## CLTA, Clathrin light chain, Equus caballus

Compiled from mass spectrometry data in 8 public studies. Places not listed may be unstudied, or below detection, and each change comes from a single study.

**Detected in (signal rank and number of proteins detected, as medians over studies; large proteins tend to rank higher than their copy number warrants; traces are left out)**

* endometrium — no. 330 of 2000 (1 study)
* yolk sac fluid — no. 230 of 660 (1 study)
* dental pulp — no. 290 of 880 (1 study)
* myofibroblasts — no. 630 of 3200 (1 study)
* superficial digital flexor tendon — no. 1200 of 4600 (1 study)
* deep digital flexor tendon — no. 1300 of 3900 (1 study)
* common digital extensor tendon — no. 1300 of 3800 (1 study)
* articular cartilage — no. 1600 of 3000 (1 study)
* left atrium — no. 2100 of 4500 (1 study)
* right atrium — no. 2000 of 3900 (2 studies)
* right ventricle — no. 2400 of 4600 (1 study)
* left ventricle — no. 2500 of 4500 (1 study)